## RNF186, E3 ubiquitin-protein ligase RNF186 in Homo sapiens [Q9NXI6]

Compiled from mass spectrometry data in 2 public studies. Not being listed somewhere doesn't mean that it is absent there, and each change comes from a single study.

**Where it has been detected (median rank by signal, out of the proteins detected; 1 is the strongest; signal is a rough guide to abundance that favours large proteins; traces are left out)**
intestinal organoid monolayers	#3700 of 6300 (1 study)
intestinal organoid monolayers (Homo sapiens with microbial community)	#4200 of 6300 (1 study)

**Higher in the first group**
human jejunal enteroids derived from adult stem cells; basal-out suspension culture vs Matrigel culture, both in differentiation medium for 6 days: quantified only in Basal-out enteroids (n=4)
human jejunal enteroids derived from adult stem cells; apical-out suspension culture vs Matrigel culture, both in differentiation medium for 6 days: quantified only in Apical-out enteroids (n=4)